**Macaca fascicularis A0A2K5TLT5 (J domain-containing protein)**

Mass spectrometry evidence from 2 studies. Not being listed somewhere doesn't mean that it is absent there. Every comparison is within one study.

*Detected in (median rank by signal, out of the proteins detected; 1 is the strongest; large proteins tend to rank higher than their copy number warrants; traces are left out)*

  liver  rank 2200 of 4300 (1 study)
  cerebral cortex  rank 3000 of 5300 (1 study)
  spinal cord  rank 3300 of 5200 (1 study)